**TF – Serotransferrin in Oryctolagus cuniculus**

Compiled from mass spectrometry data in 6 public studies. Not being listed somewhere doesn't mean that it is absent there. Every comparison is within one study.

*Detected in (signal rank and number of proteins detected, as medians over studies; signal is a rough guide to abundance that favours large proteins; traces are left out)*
heart left ventricle  rank 29 of 4300 (1 study)
seminal plasma  rank 10 of 460 (1 study)
liver  rank 130 of 800 (3 studies, 110 to 130)
liver (Oryctolagus cuniculus with Rabbit haemorrhagic disease virus)  rank 270 of 1200 (1 study)

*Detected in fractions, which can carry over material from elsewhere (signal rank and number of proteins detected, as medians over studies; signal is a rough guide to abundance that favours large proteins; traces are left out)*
blood serum, depleted of abundant proteins  rank 2 of 310 (1 study)
blood serum, depleted of abundant proteins (Oryctolagus cuniculus with Schistosoma japonicum)  rank 2 of 280 (1 study)